# Eicosanoids and related oxylipins in colonic mucosa of adults at risk for colorectal cancer, before supplementation

Colonic mucosal biopsies were taken at baseline from adults at elevated risk of colorectal cancer who were entering a 90-day trial of daily calcium, a calcium-rich multimineral supplement derived from seaweed, or a maltodextrin placebo. A targeted panel of eicosanoids and related oxidized fatty acids was measured. These signalling lipids come from arachidonic, linoleic and docosahexaenoic acids via cyclooxygenase, lipoxygenase and cytochrome P450 enzymes or non-enzymatic oxidation. Several of them, notably prostaglandin E2, are implicated in intestinal inflammation and colorectal tumour growth.

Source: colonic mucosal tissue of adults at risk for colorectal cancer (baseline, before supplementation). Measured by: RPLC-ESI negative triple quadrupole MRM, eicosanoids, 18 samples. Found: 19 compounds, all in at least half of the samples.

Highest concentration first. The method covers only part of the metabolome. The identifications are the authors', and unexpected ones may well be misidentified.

| name | found in |
| --- | --- |
| 13-HODE | 18/18 |
| 15-HETE | 18/18 |
| 5-HETE | 18/18 |
| 9-HETE | 18/18 |
| 11-HETE | 18/18 |
| 8-HETE | 18/18 |
| 5-oxo-ETE | 18/18 |
| 12-oxo-ETE | 18/18 |
| 12-HETE | 18/18 |
| 6-Keto-prostaglandin F1alpha | 18/18 |
| Prostaglandin E2 | 18/18 |
| Prostaglandin F2alpha | 18/18 |
| LTB4 | 18/18 |
| TXB2 | 17/18 |
| 20-HETE | 18/18 |
| Prostaglandin A2 | 18/18 |
| 7,8,17-Trihydroxydocosahexaenoic acid | 18/18 |
| 7,16,17-Trihydroxydocosahexaenoic acid | 18/18 |
| Prostaglandin B2 | 18/18 |

13-HODE, an oxidation product of linoleic acid formed largely by 15-lipoxygenase-1, leads the profile. Isomers such as 9-HETE and 8-HETE partly arise from non-enzymatic oxidation.